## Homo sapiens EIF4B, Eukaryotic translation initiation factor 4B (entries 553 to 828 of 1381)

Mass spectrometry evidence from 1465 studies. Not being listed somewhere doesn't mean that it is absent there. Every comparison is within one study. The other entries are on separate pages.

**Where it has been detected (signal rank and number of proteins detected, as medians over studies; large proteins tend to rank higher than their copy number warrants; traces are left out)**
skin fibroblasts  rank 890 of 3900 (10 studies, middle half 530 to 1200)
breast tumor  rank 870 of 3700 (8 studies, middle half 510 to 1000)
SUP-T1 cells  rank 740 of 2700 (2 studies, 680 to 810)
bile duct  rank 430 of 880 (1 study)
cortical organoids  rank 1000 of 4900 (4 studies, 580 to 1300)
retinal pigment epithelium  rank 1200 of 7100 (1 study)
differentiated neurons  rank 820 of 3200 (1 study)
1411H cells  rank 660 of 2100 (1 study)
hepatic progenitor cells  rank 840 of 3400 (1 study)
cortical plate  rank 740 of 2600 (1 study)
pelvis  rank 1100 of 5400 (1 study)
NUGC-4 cells  rank 700 of 2300 (1 study)
liver sinusoidal endothelial cells  rank 1200 of 6800 (1 study)
Huh7 cells (Homo sapiens with Zika virus)  rank 620 of 1800 (1 study)
GAMG cells  rank 1200 of 7000 (2 studies, 480 to 2000)
DKFZ-BT66 cells  rank 1100 of 5700 (1 study)
LS1034 cells  rank 1300 of 7900 (1 study)
vertebra  rank 1100 of 5700 (1 study)
diffuse intrinsic pontine glioma cells  rank 760 of 2600 (1 study)
kidney tubulointerstitium  rank 1200 of 6800 (1 study)
THP-1 cells (Homo sapiens with Mycobacterium marinum)  rank 830 of 3100 (1 study)
NUGC cells  rank 720 of 2200 (1 study)
MDA-MB-468 cells  rank 1100 of 5600 (5 studies, 610 to 1600)
intestinal epithelial cell monolayers  rank 1100 of 5500 (1 study)
colon  rank 1000 of 4400 (7 studies, 140 to 1600)
testicular peritubular cells  rank 770 of 2600 (2 studies, 740 to 790)
regulatory T cells  rank 840 of 3100 (1 study)
Huh7 cells (Homo sapiens with Poliovirus)  rank 640 of 1800 (1 study)
KARPAS-45 cells  rank 880 of 3400 (1 study)
UPMM2 cells  rank 830 of 3000 (1 study)
articular chondrocytes  rank 960 of 4000 (2 studies, 390 to 1500)
SK-BR-3 cells  rank 1100 of 5600 (3 studies, 340 to 1400)
oral squamous cell carcinoma tissue  rank 630 of 1700 (1 study)
tumor pericytes  rank 1100 of 5600 (1 study)
CD3+ T cells  rank 860 of 3100 (1 study)
uterine fluid  rank 760 of 2400 (1 study)
premotor cortex  rank 940 of 3700 (1 study)
cardiac fibroblasts  rank 880 of 3200 (2 studies, 580 to 1200)
prefrontal cortex  rank 1100 of 5100 (2 studies, 580 to 1600)
brain  rank 1100 of 4500 (4 studies, 760 to 1900)
KGN cells  rank 1000 of 4100 (3 studies, 930 to 1000)
Huh-7 Lunet cells  rank 830 of 2700 (1 study)
IGROV1 cells  rank 1100 of 5200 (1 study)
pancreatic stellate cells  rank 820 of 2600 (2 studies, 710 to 930)
fibroblastic foci  rank 720 of 2000 (2 studies, 510 to 920)
lung alveoli  rank 660 of 1700 (1 study)
alveolar type 2 epithelial cells  rank 820 of 2600 (1 study)
iPSC-derived midbrain progenitor cells  rank 1300 of 6700 (1 study)
RH36 cells  rank 1100 of 4300 (1 study)
OVSAHO cells  rank 1100 of 5000 (1 study)
MUTZ-3 cells  rank 1100 of 4200 (1 study)
ReN-derived astrocytes  rank 790 of 2300 (1 study)
air-liquid interface bronchial epithelial cultures (Homo sapiens with Rhinovirus C)  rank 710 of 1900 (1 study)
microglia  rank 1400 of 7200 (1 study)
RT-112 cells  rank 830 of 2600 (2 studies, 620 to 1100)
HPAC cells  rank 810 of 2400 (3 studies, 760 to 810)
SK-N-BE(2)-C cells  rank 1100 of 4700 (1 study)
THP-1 macrophages  rank 1000 of 4000 (10 studies, middle half 920 to 1300)
honeycomb cyst airway  rank 990 of 3500 (1 study)
brainstem  rank 1100 of 4000 (1 study)
HGEK-16 gingival keratinocytes (Homo sapiens with Aggregatibacter aphrophilus with Aggregatibacter actinomycetemcomitans)  rank 960 of 3300 (1 study)
exocrine pancreas parenchyma  rank 830 of 2500 (1 study)
chronic lymphocytic leukemia cells  rank 1000 of 3800 (3 studies, 970 to 1200)
iPSC-derived cardiomyocytes  rank 1100 of 4600 (8 studies, middle half 970 to 1400)
HGEK-16 gingival keratinocytes (Homo sapiens with Aggregatibacter aphrophilus)  rank 970 of 3300 (1 study)
red blood cells  rank 470 of 760 (3 studies, 320 to 490)
dermal interstitial fluid  rank 610 of 1300 (1 study)
HSMM-C3 cells  rank 1100 of 4100 (1 study)
ascending colon  rank 810 of 2300 (1 study)
frontal cortex  rank 1000 of 3700 (5 studies, 650 to 2500)
intrahepatic cholangiocarcinoma cell lines  rank 880 of 2700 (1 study)
Capan-2 cells  rank 840 of 2400 (3 studies, 470 to 1000)
hepatic stellate cells  rank 1400 of 6400 (1 study)
dorsal subventricular zone  rank 480 of 770 (1 study)
lung  rank 960 of 3100 (9 studies, middle half 770 to 990)
podocytes  rank 890 of 2700 (2 studies, 740 to 1000)
Hs 766T cells  rank 850 of 2400 (2 studies, 740 to 950)
KYSE-270 cells  rank 1600 of 8300 (1 study)
colon submucosa/wall  rank 950 of 3000 (1 study)
hippocampal graft (Homo sapiens with Mus musculus)  rank 1500 of 7600 (1 study)
iPSC-derived neural stem cells  rank 680 of 1500 (1 study)
hepatocytes  rank 1100 of 4100 (7 studies, 960 to 1900)
pancreatic β-like cell spheroids  rank 860 of 2400 (1 study)
mobilized peripheral blood CD34+ cells  rank 1600 of 8300 (1 study)
leukemic stem/progenitor cells  rank 1600 of 7800 (1 study)
iPSC-derived midbrain dopaminergic neurons  rank 1500 of 6800 (2 studies, 1200 to 1700)
HGEK-16 gingival keratinocytes  rank 990 of 3100 (1 study)
high-grade glioma  rank 1000 of 3500 (2 studies, 850 to 1200)
lateral ganglionic eminence  rank 500 of 770 (1 study)
cytotrophoblast progenitor cells  rank 960 of 2900 (1 study)
HMC3 cells  rank 1600 of 8100 (2 studies)
distal colon  rank 710 of 1600 (1 study)
C3A cells  rank 1100 of 3400 (1 study)
PC-3 and PC-3M cells  rank 920 of 2600 (1 study)
germinal vesicle oocytes  rank 1400 of 6000 (1 study)
CFPAC-1 cells  rank 840 of 2200 (2 studies, 820 to 860)
prostate  rank 910 of 2500 (4 studies, 340 to 1300)
proximal colon  rank 710 of 1600 (1 study)
colorectal tumor  rank 1100 of 4000 (5 studies, 640 to 3200)
differentiated neural progenitor cells  rank 1400 of 5900 (1 study)
differentiated SH-SY5Y cells  rank 660 of 1300 (1 study)
lung adenocarcinoma cells  rank 1500 of 7100 (2 studies, 1300 to 1800)
blood platelets  rank 940 of 2600 (4 studies, 480 to 1300)
bronchoalveolar lavage fluid (Homo sapiens with Severe acute respiratory syndrome coronavirus 2)  rank 500 of 720 (1 study)
iPSC-derived microglia  rank 1500 of 6500 (3 studies, 1300 to 1600)
iPSC-derived astrocytes  rank 1500 of 6800 (4 studies, 400 to 2200)
intestine  rank 910 of 2400 (2 studies, 290 to 1500)
lung tumor  rank 1300 of 4700 (5 studies, 840 to 2500)
LGG275 astrocytoma cells  rank 1400 of 5300 (1 study)
SU.86.86 cells  rank 1700 of 7900 (1 study)
SK-HEP-1 cells  rank 1100 of 3600 (1 study)
H4 cells  rank 1400 of 5100 (1 study)
AML cells  rank 1400 of 5800 (4 studies, 280 to 2400)
bone marrow reticulocytes  rank 790 of 1700 (1 study)
CuFi-5 cells  rank 1200 of 3700 (1 study)
heart left ventricle  rank 1400 of 5500 (3 studies, 810 to 2600)
VM-Cub-1 cells  rank 930 of 2400 (1 study)
kidney organoids  rank 1200 of 3800 (2 studies, 980 to 1400)
right atrium  rank 1400 of 5200 (2 studies, 930 to 1800)
OV81.2 cells  rank 1600 of 7200 (1 study)
jejunal enteroids  rank 1600 of 6700 (1 study)
Huh7 cells (Homo sapiens with Dengue virus)  rank 820 of 1800 (1 study)
iPSC-derived neural stem cells (Homo sapiens with Dengue virus)  rank 750 of 1500 (1 study)
brown adipocytes  rank 1100 of 3100 (1 study)
OCI-Ly1 cells  rank 1700 of 7900 (1 study)
glomerulus  rank 830 of 1800 (4 studies, 560 to 1000)
jejunal enterocytes  rank 1500 of 6200 (1 study)
MKL-1 cells (Homo sapiens with Merkel cell polyomavirus)  rank 1200 of 3900 (1 study)
iPSC-derived cardioids  rank 1300 of 4600 (1 study)
meninges  rank 1100 of 3100 (1 study)
pancreatic duct-like organoids  rank 1400 of 5200 (2 studies, 870 to 1900)
hepatocyte-like cells  rank 1100 of 3300 (1 study)
HBEC3-KT cells  rank 1300 of 4600 (1 study)
cerebellar white matter  rank 590 of 890 (1 study)
induced neurons  rank 1500 of 5900 (5 studies, 700 to 1900)
CaOV3 cells  rank 1400 of 5000 (1 study)
HFE cells  rank 810 of 1700 (1 study)
placenta  rank 790 of 1600 (1 study)
MDA-MB-435 cells  rank 900 of 2000 (1 study)
monocyte-derived dendritic cells  rank 920 of 2100 (1 study)
thrombus  rank 960 of 2300 (1 study)
HFFF-TERT fibroblasts (Homo sapiens with human cytomegalovirus)  rank 1500 of 5800 (1 study)
vertebra bone marrow  rank 1500 of 5400 (1 study)
tear fluid  rank 1100 of 3000 (5 studies, 540 to 1700)
cerebellum  rank 1200 of 3700 (5 studies, 770 to 2300)
pleura  rank 1500 of 5500 (1 study)
BT40 cells  rank 1400 of 4600 (1 study)
small intestine epithelium  rank 600 of 890 (1 study)
placental villi  rank 1200 of 3200 (1 study)
SW1710 cells  rank 1000 of 2500 (1 study)
skin organoid epidermis  rank 1700 of 7100 (1 study)
peripheral blood leukemia cells  rank 1500 of 5600 (3 studies, 1500 to 1600)
skeletal muscle  rank 1000 of 2600 (10 studies, middle half 930 to 1500)
patient-derived tumoroids  rank 1700 of 6600 (1 study)
cardiac organoids  rank 1500 of 5200 (2 studies)
bronchoalveolar lavage fluid  rank 620 of 910 (3 studies, 560 to 710)
intermediate monocytes  rank 1300 of 4100 (1 study)
iPSC-derived cardiac cells  rank 1700 of 6800 (1 study)
SNU-475 cells  rank 660 of 1000 (1 study)
placental villi (Homo sapiens with Zika virus)  rank 1200 of 3200 (1 study)
SaOS-2 cells  rank 1500 of 5400 (2 studies, 780 to 2300)
synovial membrane  rank 1800 of 7000 (1 study)
skin  rank 1300 of 3700 (7 studies, 350 to 1800)
iPSC-derived macrophages  rank 1400 of 4500 (4 studies, 910 to 1900)
endometrial organoids  rank 690 of 1100 (1 study)
heart  rank 1400 of 4200 (3 studies, 1100 to 1600)
skeletal muscle fibers  rank 1000 of 2400 (3 studies, 960 to 2100)
MDA-MB-415 cells  rank 1300 of 4000 (1 study)
carotid artery  rank 990 of 2200 (1 study)
infected red blood cells (Plasmodium falciparum with Homo sapiens)  rank 940 of 1900 (1 study)
olfactory bulb  rank 1200 of 3000 (2 studies, 830 to 1500)
NCM460 cells  rank 800 of 1300 (1 study)
terminal ileum  rank 850 of 1500 (1 study)
mature scar  rank 820 of 1400 (1 study)
right ventricle myocardium  rank 1100 of 2600 (1 study)
liver  rank 1500 of 4700 (19 studies, middle half 1200 to 2200)
small airway  rank 1100 of 2600 (1 study)
KURAMOCHI cells  rank 1600 of 5100 (1 study)
gingiva  rank 840 of 1400 (1 study)
cartilage chondrocytes  rank 1200 of 3100 (1 study)
pancreatic stroma  rank 1000 of 2000 (1 study)
C-33 A cells  rank 820 of 1400 (1 study)
Purkinje cells  rank 1300 of 3400 (1 study)
2-cell embryo  rank 1800 of 6100 (1 study)
urinary bladder  rank 1200 of 3100 (2 studies, 440 to 2100)
HGEK-16 gingival keratinocytes (Homo sapiens with Aggregatibacter actinomycetemcomitans)  rank 1300 of 3300 (1 study)
lentoid bodies  rank 2100 of 8700 (1 study)
interventricular septum  rank 1700 of 5400 (1 study)
colon mucosa  rank 1300 of 3300 (3 studies, 980 to 1300)
organotypic epidermis  rank 1900 of 6700 (1 study)
iPSC-derived neural stem cells (Homo sapiens with Zika virus)  rank 890 of 1500 (1 study)
ocular surface  rank 930 of 1600 (1 study)
glioblastoma stem cells  rank 1400 of 3400 (1 study)
internal thoracic artery endothelial cells  rank 1300 of 3000 (1 study)
meibomian gland carcinoma cells  rank 1400 of 3800 (1 study)
jejunal mucosa  rank 1900 of 6400 (1 study)
UMRC-2 cells  rank 1100 of 2400 (1 study)
prostate tumor orthograft (Homo sapiens with Mus musculus)  rank 1300 of 3000 (1 study)
monocyte-derived mature dendritic cells  rank 1500 of 3900 (1 study)
left ventricle myocardium  rank 1200 of 2700 (1 study)
monocyte-derived mature dendritic cells (Homo sapiens with Human alphaherpesvirus 2)  rank 1500 of 3900 (1 study)
blood neutrophils  rank 1500 of 4000 (6 studies, 860 to 2000)
proximal tubular epithelial cells  rank 1900 of 6400 (1 study)
monocyte-derived mature dendritic cells (Homo sapiens with Human alphaherpesvirus 1)  rank 1500 of 3900 (1 study)
visceral adipose tissue  rank 1100 of 2000 (2 studies, 1000 to 1100)
bone marrow stromal stem cells  rank 1500 of 3700 (1 study)
sonicate fluid  rank 1000 of 1900 (2 studies, 550 to 1500)
glioma stem cells  rank 2000 of 7000 (3 studies, 310 to 2400)
amnion  rank 1100 of 2100 (1 study)
SiHa cells  rank 930 of 1400 (1 study)
skin tumor  rank 2000 of 6500 (1 study)
anterior lens capsule  rank 1800 of 5500 (1 study)
blood  rank 1100 of 2000 (2 studies, 380 to 1800)
oocytes  rank 1100 of 1900 (1 study)
HepaRG cells  rank 1200 of 2200 (3 studies, 820 to 1300)
mature monocyte-derived dendritic cells (Homo sapiens with human herpesvirus 1)  rank 1500 of 3800 (1 study)
hepatocyte spheroids  rank 1400 of 3200 (3 studies, 990 to 1700)
NCI-H292 cells  rank 1100 of 2000 (1 study)
skull  rank 1600 of 4200 (2 studies, 1500 to 1800)
white matter  rank 1500 of 3600 (3 studies, 1100 to 1700)
peripheral blood AML blasts  rank 1900 of 5500 (1 study)
left atrial appendage  rank 1200 of 2200 (1 study)
iPSC-derived endothelial cells  rank 2100 of 6700 (1 study)
stem cell-derived cardiomyocyte aggregates  rank 1600 of 4000 (1 study)
IMR-90 cells  rank 2200 of 7500 (1 study)
CD4+ CAR-T cells  rank 1800 of 5100 (1 study)
WaGa cells (Homo sapiens with Merkel cell polyomavirus)  rank 1700 of 4200 (1 study)
CD8+ T cell clones  rank 1400 of 2800 (1 study)
AML blasts  rank 2000 of 5800 (2 studies, 1000 to 2900)
cerebellar cortex  rank 1000 of 1500 (1 study)
peripheral blood leukocytes  rank 1700 of 4100 (1 study)
D283 Med cells  rank 2600 of 9600 (1 study)
CHLA-266 cells  rank 1400 of 2700 (1 study)
skin-derived mast cells  rank 1700 of 4100 (1 study)
amygdala  rank 1100 of 1700 (1 study)
left atrium  rank 2000 of 5300 (1 study)
myocardium  rank 1500 of 2800 (1 study)
muscle-tendon tissue  rank 1500 of 3000 (1 study)
PeTa cells  rank 1700 of 3700 (1 study)
NCH82 cells  rank 1400 of 2600 (1 study)
stratum corneum  rank 1600 of 3500 (1 study)
myotubes  rank 1400 of 2500 (3 studies, 780 to 1700)
paraganglioma  rank 1600 of 3500 (1 study)
thoracic aorta  rank 2300 of 6800 (1 study)
iris  rank 1500 of 2800 (1 study)
kidney  rank 1600 of 3100 (8 studies, middle half 1200 to 1900)
carotid atherosclerotic plaque  rank 1900 of 4400 (1 study)
glioblastoma primary cells  rank 1600 of 3200 (1 study)
mitral valve  rank 1600 of 3000 (1 study)
cardiac microtissue  rank 1700 of 3300 (1 study)
pancreatic tumor epithelium  rank 1600 of 3200 (1 study)
sensorimotor cortex  rank 1600 of 3200 (1 study)
left ventricle  rank 2100 of 5000 (5 studies, 1800 to 3800)
SUIT-2.028 cells  rank 1200 of 1700 (1 study)
endometrium  rank 1800 of 4000 (1 study)
right atrial appendage  rank 1800 of 3900 (1 study)
femoral artery  rank 1800 of 3600 (1 study)
neutrophils  rank 1700 of 3200 (3 studies, 1400 to 1700)
mature monocyte-derived dendritic cells (Homo sapiens with human herpesvirus 2)  rank 1800 of 3800 (1 study)
temporal cortex  rank 2100 of 4800 (2 studies, 2100 to 2200)
adrenal gland  rank 2400 of 6300 (3 studies, 2300 to 3200)
BT12 cells  rank 1500 of 2400 (1 study)
HepAD38 cells  rank 2100 of 4400 (1 study)
middle temporal gyrus  rank 1800 of 3200 (1 study)
anus  rank 1600 of 2600 (1 study)
adrenal medulla  rank 1600 of 2400 (1 study)
cultured adipocytes  rank 2500 of 6000 (1 study)
ileum  rank 1900 of 3500 (1 study)
HCC1937 cells  rank 2100 of 4100 (1 study)
adipocytes  rank 2000 of 3700 (2 studies, 1900 to 2100)
ABC-1 cells  rank 1900 of 3300 (1 study)
BJ fibroblasts  rank 1600 of 2500 (1 study)
epithelium overlying fibroblastic foci  rank 1700 of 2500 (1 study)
amniotic fluid cells  rank 1900 of 2700 (1 study)
macrophages  rank 2200 of 3900 (1 study)
OV231 cells  rank 3200 of 7200 (1 study)